# SFTPD, Pulmonary surfactant-associated protein D in Homo sapiens

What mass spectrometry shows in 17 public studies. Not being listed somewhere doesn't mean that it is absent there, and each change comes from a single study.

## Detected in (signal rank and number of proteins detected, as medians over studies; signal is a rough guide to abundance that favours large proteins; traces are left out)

- bronchoalveolar lavage fluid	no. 91 of 1800 (5 studies, 52 to 290)
- amniotic fluid	no. 510 of 1800 (1 study)
- epithelium overlying fibroblastic foci	no. 700 of 2500 (1 study)
- lung	no. 1800 of 3400 (5 studies, 920 to 2400)
- ovarian tumor	no. 4000 of 6400 (1 study)

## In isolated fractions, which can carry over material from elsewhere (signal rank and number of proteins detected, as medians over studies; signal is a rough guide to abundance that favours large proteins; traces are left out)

- bronchoalveolar lavage fluid, depleted of abundant proteins	no. 13 of 720 (1 study)

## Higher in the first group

- about 26 weeks vs about 20 weeks of gestation, in albumin-depleted amniotic fluid from pregnant women: 3.7× (n=7)
- about 31-33 weeks vs about 20 weeks of gestation, in albumin-depleted amniotic fluid from pregnant women: 7× (n=7)
- about 31-33 weeks vs about 26 weeks of gestation, in albumin-depleted amniotic fluid from pregnant women: 2× (n=7)
- term vs second trimester gestation, in extracellular vesicles isolated from human amniotic fluid: 83× (n=6)

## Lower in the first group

- lung tumor vs normal tumor-adjacent tissue, in lung tissue of non-small cell lung cancer patients: 5× (n=25)
- squamous cell carcinoma vs adenocarcinoma, in early-stage non-small cell lung cancer tumours: 1.6× (n=32)
- large cell carcinoma vs adenocarcinoma, in early-stage non-small cell lung cancer tumours: 1.5× (n=22)
- large cell neuroendocrine carcinoma vs adenocarcinoma, in early-stage non-small cell lung cancer tumours: 1.8× (n=10)

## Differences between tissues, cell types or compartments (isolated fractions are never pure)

- fibroblastic foci vs IPF alveoli, in laser-capture microdissected formalin-fixed lung tissue from humans: 6.4× lower (n=12)